lpdG – Dihydrolipoyl dehydrogenase in Pseudomonas aeruginosa [Q9I3D1]

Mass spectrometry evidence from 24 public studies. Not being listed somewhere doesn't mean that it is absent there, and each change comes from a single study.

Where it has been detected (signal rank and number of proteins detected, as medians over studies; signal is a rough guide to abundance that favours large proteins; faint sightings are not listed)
pellicle biofilm; no. 7 of 1800 (1 study)
cultured cells (Pseudomonas aeruginosa with Pseudomonas phage WCHPA-P1); no. 16 of 3400 (1 study)
cultured cells; no. 30 of 2300 (17 studies, middle half 22 to 41)
cultured cells (Pseudomonas aeruginosa with Pseudomonas phage phiKZ); no. 36 of 3000 (2 studies, 21 to 51)
intracellular in epithelial cells (Pseudomonas aeruginosa with Homo sapiens); no. 81 of 4200 (1 study)

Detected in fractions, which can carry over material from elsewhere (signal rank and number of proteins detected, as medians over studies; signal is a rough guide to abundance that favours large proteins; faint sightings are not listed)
cultured cells, extracellular vesicles; no. 8 of 1500 (2 studies, 8 to 9)
cultured cells, membranes; no. 91 of 3600 (1 study)
cultured cells, soluble fraction; no. 93 of 2200 (1 study)
cultured cells, polyphosphate granule-enriched pellet; no. 71 of 720 (1 study)
cultured cells, cell surface; no. 260 of 930 (1 study)